**Centrin-2 (CETN2), Homo sapiens (entries 1 to 289 of 579)**

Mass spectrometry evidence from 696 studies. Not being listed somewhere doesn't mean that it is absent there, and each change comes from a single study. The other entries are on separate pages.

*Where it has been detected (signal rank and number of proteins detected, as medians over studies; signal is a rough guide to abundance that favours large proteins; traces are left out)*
• telencephalic organoids: #390 of 5900 (1 study)
• double-positive cells: #760 of 5800 (1 study)
• BEAS-2B cells: #550 of 2500 (1 study)
• MDA-MB-436 cells: #440 of 1600 (1 study)
• embryoid bodies: #1100 of 7200 (1 study)
• neurons: #970 of 5800 (1 study)
• bronchoalveolar lavage fluid: #580 of 2000 (3 studies, 520 to 1300)
• NCI-H1975 cells: #1200 of 7900 (1 study)
• EBC-1 cells: #980 of 5000 (2 studies, 950 to 1000)
• iPSC-derived retinal pigment epithelium: #1300 of 7600 (1 study)
• mammary epithelial and breast cancer cell lines: #960 of 4300 (1 study)
• BeWo b30 cells: #930 of 4000 (1 study)
• neural stem cell spheroids: #760 of 2600 (1 study)
• BLM cells: #1300 of 7700 (1 study)
• RC-K8 cells: #1300 of 7800 (1 study)
• HCA2 fibroblasts: #680 of 2000 (1 study)
• LX-2 cells: #1300 of 7300 (2 studies, 1300 to 1400)
• SK-MEL-147 cells: #1500 of 8000 (1 study)
• IMR-32 cells: #950 of 3200 (1 study)
• air-liquid interface bronchial epithelial cultures (Homo sapiens with Rhinovirus C): #740 of 1900 (1 study)
• 293T cells: #1500 of 7600 (1 study)
• bile duct: #1200 of 4600 (1 study)
• MAST109 cells: #1700 of 8700 (1 study)
• prostate cancer organoids: #1500 of 7100 (1 study)
• 293T cells (Homo sapiens with Severe acute respiratory syndrome coronavirus 2): #1600 of 7600 (1 study)
• KCNR cells: #1700 of 8700 (1 study)
• BT-549 cells: #1500 of 7000 (3 studies, 1500 to 3100)
• H1975 cells: #1000 of 3000 (1 study)
• cerebral organoids: #1400 of 5700 (8 studies, middle half 1100 to 1800)
• pheochromocytoma cells: #1100 of 3600 (1 study)
• prefrontal cortex: #1800 of 8500 (1 study)
• Huh7 cells (Homo sapiens with MERS coronavirus): #1600 of 6900 (1 study)
• A431 cells: #1700 of 8000 (2 studies, 1000 to 2400)
• Mast97 cells: #1800 of 8700 (1 study)
• NCI-H1568 cells: #1700 of 7200 (1 study)
• colon cancer cells: #1500 of 6100 (1 study)
• iPSC-derived neural cells: #1800 of 8300 (1 study)
• Ishikawa cells: #1400 of 5400 (2 studies, 770 to 2100)
• iPSC-derived astrocytes (Homo sapiens with JC polyomavirus): #1700 of 7600 (1 study)
• brainstem organoids: #1100 of 3000 (1 study)
• cortical organoids: #1400 of 4900 (3 studies, 1300 to 3400)
• diffuse intrinsic pontine glioma cells: #1000 of 2600 (1 study)
• colorectal cancer organoids: #1700 of 6200 (3 studies, 1600 to 2000)
• SK-N-SH cells (Homo sapiens with Severe acute respiratory syndrome coronavirus 2): #1400 of 4600 (1 study)
• lung airway cells: #820 of 1500 (1 study)
• midbrain organoids: #1700 of 6300 (1 study)
• SNU-C5 cells (Homo sapiens with Escherichia coli): #2000 of 9100 (1 study)
• kidney organoids: #1300 of 3500 (1 study)
• luminal progenitor cells: #1700 of 5800 (1 study)
• SNU-C5 cells: #2000 of 8000 (1 study)
• A549-hACE2 cells: #1800 of 6700 (1 study)
• PEO1 cells: #1800 of 6300 (1 study)
• Flp-In 293 cells: #2000 of 7700 (1 study)
• nasal epithelium ALI culture: #1500 of 4300 (1 study)
• pericytes (Homo sapiens with Severe acute respiratory syndrome coronavirus 2): #1800 of 6500 (1 study)
• AMO-1 cells: #1700 of 5300 (1 study)
• mobilized peripheral blood CD34+ cells: #2100 of 8300 (1 study)
• N/TERT-1 keratinocytes: #1900 of 6900 (1 study)
• KYSE-270 cells: #2100 of 8300 (1 study)
• foreskin fibroblasts: #2000 of 7200 (1 study)
• COR-L24 cells: #2200 of 8500 (1 study)
• A549-hACE2 cells (Homo sapiens with Severe acute respiratory syndrome coronavirus 2): #1900 of 6700 (1 study)
• hESC-derived organoids: #2000 of 7200 (1 study)
• VCaP cells: #2000 of 7100 (1 study)
• MD55A3 cells: #2100 of 7700 (1 study)
• OMM2.5 cells: #1400 of 3400 (1 study)
• Caco-2 cells: #2100 of 7100 (2 studies)
• iPSC-derived midbrain dopaminergic neurons: #2000 of 6800 (2 studies, 1200 to 2800)
• SNU-387 cells: #2000 of 6300 (2 studies)
• neural progenitor cells: #2100 of 7300 (3 studies, 600 to 3400)
• nasal epithelium ALI culture (Homo sapiens with Severe acute respiratory syndrome coronavirus 2): #1600 of 4300 (1 study)
• Huh7 xenograft tumor (Homo sapiens with Mus musculus): #1700 of 4400 (1 study)
• pericytes (Homo sapiens with Human immunodeficiency virus 1 with Severe acute respiratory syndrome coronavirus 2): #2000 of 6500 (1 study)
• Huh7 cells (Homo sapiens with SARS coronavirus): #2000 of 6500 (1 study)
• GP2d cells: #2000 of 6200 (1 study)
• neural stem cells: #2300 of 8400 (2 studies, 1900 to 2700)
• kidney endothelial cells: #2400 of 8500 (1 study)
• HPAC cells: #1700 of 4300 (2 studies, 880 to 2500)
• aortic endothelial cells: #2400 of 8600 (1 study)
• CD4+CCR6+ T cells: #1800 of 5000 (1 study)
• brain endothelial cells: #2400 of 8500 (1 study)
• Huh7 cells: #2200 of 7400 (9 studies, middle half 1800 to 4500)
• Huh7 cells (Homo sapiens with Severe acute respiratory syndrome coronavirus 2): #2000 of 5900 (2 studies, 1800 to 2200)
• HFFF-TERT fibroblasts (Homo sapiens with human cytomegalovirus): #2000 of 5800 (1 study)
• HK-2 cells (Homo sapiens with Severe acute respiratory syndrome coronavirus 2): #1700 of 4300 (1 study)
• A549 cells (Homo sapiens with Severe acute respiratory syndrome coronavirus 2): #2000 of 6000 (2 studies, 1400 to 2700)
• small airway: #1400 of 2600 (1 study)
• honeycomb cyst airway: #1600 of 3500 (1 study)
• liver endothelial cells: #2400 of 8400 (1 study)
• OKF6/TERT1 cells: #1700 of 4100 (1 study)
• high-grade glioma: #1800 of 4600 (1 study)
• synovial fibroblasts: #1700 of 4100 (2 studies, 540 to 2900)
• mammary xenograft tumor (Homo sapiens with Mus musculus): #2400 of 8100 (1 study)
• cardiac endothelial cells: #2500 of 8400 (1 study)
• colon organoids: #2300 of 7500 (1 study)
• temporal lobe: #1700 of 3800 (1 study)
• U2OS cells: #2200 of 6500 (14 studies, middle half 2100 to 3200)
• iPSC-derived neuronal cells: #2400 of 7600 (1 study)
• LS180 cells: #2800 of 11000 (1 study)
• HAP1 cells: #2300 of 7100 (10 studies, middle half 2000 to 2600)
• intestine: #1300 of 2200 (1 study)
• lung endothelial cells: #2500 of 8500 (1 study)
• retinal pigment epithelium: #2300 of 7100 (1 study)
• proximal tubular epithelial cells: #2200 of 6400 (1 study)
• dorsolateral prefrontal cortex: #1500 of 2800 (1 study)
• pancreatic neuroendocrine neoplasm: #2300 of 7000 (1 study)
• OE33 cells: #1900 of 4600 (2 studies, 1000 to 2800)
• MRC-5 cells (Homo sapiens with Simian adenovirus Y25 with Severe acute respiratory syndrome coronavirus 2): #2200 of 5900 (1 study)
• leukemic stem/progenitor cells: #2500 of 7800 (1 study)
• pancreatic cancer cell lines: #1700 of 3500 (1 study)
• metastatic pancreatic ductal adenocarcinoma tumor: #2300 of 7000 (1 study)
• KMS-34 cells: #1900 of 4700 (1 study)
• MRC-5 cells: #2200 of 5900 (1 study)
• osteoblasts: #2400 of 7100 (1 study)
• frontal cortex: #1800 of 3900 (4 studies, 1200 to 3800)
• adipose-derived stem cells: #1600 of 3100 (1 study)
• skin organoid epidermis: #2400 of 7100 (1 study)
• SK-MEL-239 cells: #2000 of 4700 (1 study)
• osteosarcoma cells: #2400 of 7100 (1 study)
• lung: #2500 of 7300 (4 studies, 1500 to 3400)
• iPSC-derived cardioids: #2000 of 4600 (1 study)
• giant cell tumor of bone cells: #2500 of 7000 (1 study)
• Jurkat cells: #2300 of 6400 (12 studies, middle half 2000 to 3000)
• AC16 cells: #2400 of 6500 (2 studies, 2100 to 2600)
• UM-UC-3 cells: #2100 of 5200 (1 study)
• SKOV3-IP1 cells: #2400 of 6300 (1 study)
• colorectal tumor: #3000 of 10000 (1 study)
• Caco-2 cells (Homo sapiens with Severe acute respiratory syndrome coronavirus 2): #2200 of 5200 (3 studies, 2000 to 3500)
• prostate cancer cells: #2500 of 7100 (3 studies, 1200 to 2600)
• induced pluripotent stem cells: #2600 of 7700 (12 studies, middle half 1700 to 3700)
• blood outgrowth endothelial cells: #2700 of 8300 (1 study)
• Ewing sarcoma xenograft tumors (Homo sapiens with Mus musculus): #2200 of 5600 (1 study)
• HEK293 cells: #2500 of 6700 (34 studies, middle half 2000 to 3400)
• TT cells: #2700 of 8100 (1 study)
• iPSC-derived astrocytes: #2500 of 6800 (3 studies, 1800 to 4600)
• HEK293 Flp-In cells: #2800 of 8400 (1 study)
• A549-ACE2 cells: #2300 of 5700 (3 studies, 1200 to 2800)
• pluripotent stem cell-derived neurons: #1900 of 4100 (1 study)
• HEK293T cells: #2300 of 5600 (31 studies, middle half 1500 to 2700)
• U1 cells (Homo sapiens with Human immunodeficiency virus 1): #2400 of 6400 (1 study)
• A549 cells (Homo sapiens with Simian adenovirus Y25 with Severe acute respiratory syndrome coronavirus 2): #2400 of 6400 (1 study)
• ovarian clear cell carcinoma cells: #2400 of 6100 (1 study)
• SU-DIPGXIII cells: #1600 of 2600 (1 study)
• SH-SY5Y cells: #2700 of 7500 (12 studies, middle half 1800 to 3300)
• MCF-7 cells: #2200 of 5200 (26 studies, middle half 1700 to 2800)
• A549 cells: #2500 of 6400 (17 studies, middle half 2400 to 2900)
• WPMY-1 cells: #1700 of 3100 (1 study)
• epidermis of skin equivalent: #1900 of 3700 (1 study)
• OVCAR-3 cells: #2700 of 7300 (3 studies, 1100 to 4900)
• pericytes: #2500 of 6500 (1 study)
• HepAD38 cells: #2100 of 4400 (1 study)
• pancreatic tumor: #2800 of 8200 (2 studies, 2000 to 3700)
• DAOY cells: #2600 of 7000 (1 study)
• NBL-S cells: #2000 of 3900 (1 study)
• LM2 cells: #2700 of 7400 (1 study)
• ERα-CALUX cells: #2200 of 4700 (1 study)
• T24 cells: #2400 of 5700 (3 studies, 1200 to 3600)
• T47D cells: #2400 of 5600 (5 studies, 1500 to 3400)
• GSC456 glioblastoma stem cells: #2600 of 7000 (1 study)
• pancreatic duct-like organoids: #2300 of 5200 (2 studies, 1800 to 2700)
• Merkel cell carcinoma xenograft tumor (Homo sapiens with Mus musculus): #3300 of 11000 (1 study)
• iPSC-derived podocytes: #1900 of 3400 (1 study)
• prostate: #2200 of 4700 (2 studies, 1700 to 2600)
• HFFF2 cells: #2600 of 6700 (1 study)
• pluripotent stem cells: #2400 of 5600 (1 study)
• A549-ACE2 cells (Homo sapiens with Severe acute respiratory syndrome coronavirus 2): #2400 of 5700 (3 studies, 1600 to 2600)
• tumor: #2600 of 6200 (1 study)
• LPS141 cells: #2600 of 6600 (1 study)
• MDA-MB-231-LM2 cells: #2400 of 5600 (1 study)
• gastric cancer cell lines: #2800 of 7500 (1 study)
• C-28/I2 cells: #2000 of 3800 (1 study)
• dermal fibroblasts: #2500 of 5800 (4 studies, 2100 to 3500)
• MDA-MB-468 cells: #2700 of 6700 (3 studies, 2400 to 3200)
• medulla oblongata: #1800 of 2900 (1 study)
• stem cell-derived cerebral organoids: #2400 of 5600 (1 study)
• urothelial cells (Homo sapiens with BK polyomavirus): #2800 of 7500 (1 study)
• lymphoma cell lines: #3100 of 9100 (1 study)
• HUVEC-CS cells: #2500 of 5900 (1 study)
• intestinal epithelial cell monolayers: #2400 of 5500 (1 study)
• MDA-MB-231 cells: #2500 of 5700 (17 studies, middle half 2100 to 3000)
• occipital cortex: #2000 of 3800 (1 study)
• KBM-7 cells: #2900 of 7500 (1 study)
• U-87 MG cells: #2900 of 7900 (2 studies, 2200 to 3700)
• Calu-3 cells (Homo sapiens with Severe acute respiratory syndrome coronavirus 2): #2800 of 7400 (3 studies, 2000 to 4200)
• skin tumor: #2700 of 6500 (1 study)
• glioblastoma stem cells: #1600 of 2500 (1 study)
• OV231 cells: #2800 of 7200 (1 study)
• HUVEC: #2900 of 7500 (4 studies, 2400 to 4900)
• urothelial cells: #2900 of 7500 (1 study)
• iPSC-derived neurons: #3000 of 8100 (3 studies, 2900 to 3900)
• cytotrophoblast progenitor cells: #1800 of 2900 (1 study)
• conventional CD4+ T cells: #1800 of 3000 (1 study)
• differentiated neural progenitor cells: #2600 of 5900 (1 study)
• HepG2 cells: #2800 of 7200 (11 studies, middle half 2500 to 4000)
• NT2-D1 cells: #2400 of 5000 (1 study)
• urinary bladder: #2300 of 4600 (1 study)
• jejunal enteroids: #2800 of 6700 (1 study)
• fibroblasts (Homo sapiens with Murine respirovirus): #2900 of 7300 (1 study)
• astrocytes (Homo sapiens with Human immunodeficiency virus 1 with Severe acute respiratory syndrome coronavirus 2): #2500 of 5600 (1 study)
• paraganglioma: #2000 of 3500 (1 study)
• embryonic stem cells: #2900 of 7100 (6 studies, 1800 to 3300)
• iPSC-derived cortical neurons: #2500 of 5500 (2 studies, 1800 to 3200)
• Calu-3 cells: #2900 of 7400 (2 studies, 1800 to 4100)
• peripheral blood AML blasts: #2500 of 5500 (1 study)
• low-grade serous ovarian carcinoma cell lines: #2500 of 5500 (1 study)
• NCI-H660 cells: #3300 of 9500 (1 study)
• HCT116 cells: #2600 of 6000 (23 studies, middle half 2400 to 3300)
• skin fibroblasts: #2600 of 5700 (3 studies, 1700 to 2600)
• peripheral blood leukemia cells: #2600 of 5600 (3 studies, 1900 to 3000)
• GAMG cells: #2900 of 7000 (2 studies, 2100 to 3600)
• hTERT RPE-1 cells: #3000 of 7800 (2 studies, 2600 to 3400)
• QH cells: #2100 of 3500 (1 study)
• pancreatic cancer cells: #2800 of 6300 (1 study)
• A431/CCKBR cells: #2100 of 3500 (1 study)
• RKO cells: #2800 of 6500 (4 studies, 1300 to 4100)
• cerebral cortex: #2600 of 5500 (3 studies, 2500 to 3500)
• cancer-associated fibroblasts: #2800 of 6400 (1 study)
• A549-ACE2 cells (Homo sapiens with Severe acute respiratory syndrome-related coronavirus): #2600 of 5700 (1 study)
• iPSC-derived endothelial cells: #2900 of 6700 (1 study)
• SUM159PT cells: #2600 of 5600 (4 studies, 710 to 4000)
• astrocytes (Homo sapiens with Severe acute respiratory syndrome coronavirus 2): #2600 of 5600 (1 study)
• SNU-423 cells: #2900 of 6600 (1 study)
• regulatory T cells: #2000 of 3100 (1 study)
• bone marrow mesenchymal stromal cells: #2700 of 5800 (1 study)
• AC16 cells (Homo sapiens with Severe acute respiratory syndrome coronavirus 2): #2300 of 4400 (1 study)
• HFFF-TERT fibroblasts: #2900 of 6900 (2 studies, 2600 to 3200)
• BT-20 cells: #3200 of 8100 (1 study)
• HaCaT cells (Homo sapiens with Human alphaherpesvirus 1): #2700 of 5800 (1 study)
• bone marrow mesenchymal progenitor cells: #2100 of 3500 (1 study)
• H9 embryonic stem cells: #2400 of 4600 (1 study)
• AsPC-1 cells: #2900 of 6700 (1 study)
• A549 cells (Homo sapiens with Human adenovirus C serotype 5): #2700 of 5600 (1 study)
• PC-3 cells: #3000 of 6900 (7 studies, 1900 to 3900)
• PANC-1 cells: #3000 of 7200 (4 studies, 2700 to 3400)
• glioblastoma primary cells: #2000 of 3200 (1 study)
• T-REx-293 cells: #3000 of 7100 (2 studies, 2700 to 3400)
• mesangial cells: #3000 of 6800 (1 study)
• H1792 cells: #1900 of 2900 (1 study)
• A375R cells: #2700 of 5600 (1 study)
• SK-BR-3 cells: #2700 of 5700 (2 studies, 1900 to 3600)
• placental villi: #2100 of 3200 (1 study)
• kidney tubulointerstitium: #3000 of 6800 (1 study)
• bone marrow mesenchymal stem cells: #2700 of 5500 (2 studies, 2600 to 2800)
• CD3+ T cells: #2000 of 3100 (1 study)
• DLD-1 cells: #2500 of 4600 (7 studies, 1500 to 4800)
• colon submucosa/wall: #2000 of 3000 (1 study)
• HMC3 cells: #3300 of 8100 (2 studies, 2200 to 4300)
• H1299 cells: #3100 of 7300 (3 studies, 2300 to 4000)
• ARPE-19 cells: #2900 of 6600 (2 studies, 2800 to 3100)
• bone marrow plasma cells: #2300 of 3900 (1 study)
• cervical squamous cell carcinoma cells: #2900 of 6300 (1 study)
• Ewing sarcoma cells: #3100 of 7300 (1 study)
• fibroblasts (Homo sapiens with human cytomegalovirus): #3000 of 6600 (1 study)
• glioblastoma cells: #3100 of 7200 (3 studies, 2700 to 4300)
• T-ALL cells: #3200 of 7500 (1 study)
• stem cell-derived islets: #2500 of 4700 (1 study)
• dermal lymphatic endothelial cells: #2500 of 4600 (1 study)
• MCF7 and T47D cells: #3200 of 7400 (1 study)
• RPMI-8226 cells: #2900 of 6200 (2 studies, 1700 to 4200)
• HMy2.C1R cells: #3300 of 7700 (1 study)
• substantia nigra: #2600 of 4800 (3 studies, 810 to 3300)
• HEK293T cells (Homo sapiens with Severe acute respiratory syndrome coronavirus 2): #2700 of 5200 (1 study)
• synovial membrane: #3100 of 7000 (1 study)
• HFFF-TERT fibroblasts (Homo sapiens with Vaccinia virus): #3100 of 6900 (2 studies, 2800 to 3400)
• 451Lu cells: #2400 of 4000 (1 study)
• Hs 578T cells: #2800 of 5600 (2 studies, 2600 to 3000)
• placental villi (Homo sapiens with Zika virus): #2100 of 3200 (1 study)
• SaOS-2 cells: #2800 of 5400 (2 studies, 1400 to 4100)
• A375 cells: #2900 of 6000 (10 studies, middle half 2800 to 3200)
• hematopoietic stem cells: #2200 of 3500 (1 study)
• granulosa cells: #2600 of 4600 (1 study)
• astrocytes: #2800 of 5600 (1 study)
• OCI-Ly1 cells: #3400 of 7900 (1 study)
• CD34+ hematopoietic stem/progenitor cells: #3100 of 7000 (1 study)
• keratinocytes: #2500 of 4600 (2 studies, 2200 to 2900)
• Kasumi-1 cells: #2100 of 3000 (1 study)
• esophagus: #2900 of 6000 (1 study)
• HD-MB03 cells: #2500 of 4300 (2 studies, 1800 to 3200)
• PNT1A cells: #2800 of 5300 (1 study)
• craniopharyngioma: #2300 of 3600 (1 study)
• teratoma: #2200 of 3400 (1 study)
• HSMM-C3 cells: #2500 of 4100 (1 study)
• Expi293F cells: #2200 of 3400 (1 study)
• SW480 cells: #3300 of 7400 (6 studies, 1700 to 4700)
• DKFZ-BT66 cells: #2900 of 5700 (1 study)
• skin: #2500 of 4300 (2 studies, 2300 to 2800)
• endothelial colony forming cells: #3500 of 8300 (1 study)
• pancreatic islets: #2600 of 4700 (3 studies, 1700 to 3800)
• RERF-LC-KJ cells: #2200 of 3300 (1 study)